== TG 18:2_20:1_22:5 ==

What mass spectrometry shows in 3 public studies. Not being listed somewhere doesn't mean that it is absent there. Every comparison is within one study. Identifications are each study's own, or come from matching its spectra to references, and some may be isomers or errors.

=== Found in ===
heart (Mus musculus); 2 studies
ear skin (Mus musculus); 1 study

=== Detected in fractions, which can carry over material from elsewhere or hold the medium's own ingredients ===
heart, mitochondria (Mus musculus); 1 study

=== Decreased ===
Spade vs wild type at 10 weeks — ear skin of mice at 10 weeks of age — 3.6x (n=3)